Pseudomonas aeruginosa ilvA1, L-threonine dehydratase

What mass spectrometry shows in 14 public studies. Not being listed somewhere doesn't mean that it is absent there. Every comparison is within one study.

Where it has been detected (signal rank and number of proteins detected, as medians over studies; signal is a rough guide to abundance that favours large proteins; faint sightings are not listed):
• cultured cells (Pseudomonas aeruginosa with Pseudomonas phage WCHPA-P1); rank 400 of 3400 (1 study)
• cultured cells (Pseudomonas aeruginosa with Pseudomonas phage phiKZ); rank 440 of 3000 (2 studies)
• pellicle biofilm; rank 410 of 1800 (1 study)
• cultured cells; rank 740 of 2800 (12 studies, middle half 570 to 940)
• intracellular in epithelial cells (Pseudomonas aeruginosa with Homo sapiens); rank 1400 of 4200 (1 study)

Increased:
• nutrient-replete growth vs 48 h nitrogen starvation [Pseudomonas aeruginosa UCBPP-PA14 cells in MOPS minimal medium]: 1.9x (n=4)

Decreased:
• carbenicillin (4 h) vs untreated 4 h control [Pseudomonas aeruginosa clinical isolate LESB58 grown in cation-adjusted Mueller-Hinton broth]: 1.7x (n=4)